ENSRNOG00000062438, Importin N-terminal domain-containing protein in Rattus norvegicus

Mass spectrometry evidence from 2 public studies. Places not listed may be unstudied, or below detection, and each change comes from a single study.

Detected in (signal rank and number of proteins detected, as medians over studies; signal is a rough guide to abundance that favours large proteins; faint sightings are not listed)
• PC12 cells | no. 2600 of 3900 (1 study)
• INS-1E cells | no. 4200 of 10000 (1 study)

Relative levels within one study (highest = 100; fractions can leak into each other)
• fractions of INS-1E cells: cytoplasm 100, whole 40, nucleus 5, membranes 3

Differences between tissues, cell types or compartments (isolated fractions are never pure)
• Rattus norvegicus INS-1E cells | cytoplasm vs total lysate | 1.9x higher (n=3)
• Rattus norvegicus INS-1E cells | membrane fraction vs total lysate | 15x lower (n=3)
• Rattus norvegicus INS-1E cells | nucleus vs total lysate | 8x lower (n=3)